# Tc00.1047053506661.150, Nascent polypeptide-associated complex subunit alpha-like UBA domain-containing protein, Trypanosoma cruzi [Q4DHW9]

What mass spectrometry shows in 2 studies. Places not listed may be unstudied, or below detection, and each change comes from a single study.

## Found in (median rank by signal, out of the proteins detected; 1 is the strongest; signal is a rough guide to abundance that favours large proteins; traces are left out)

cultured cells: #1500 of 3200 (1 study)
cultured cells (Trypanosoma cruzi with Rattus norvegicus): #1600 of 3100 (1 study)
epimastigotes: #2800 of 7500 (1 study)
amastigotes: #2800 of 4700 (1 study)

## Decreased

Trypanosoma cruzi Sylvio X10 metacyclic trypomastigotes purified from culture vs Trypanosoma cruzi Sylvio X10 epimastigotes from axenic culture; metacyclic trypomastigotes vs epimastigotes: 1.5× (n=4)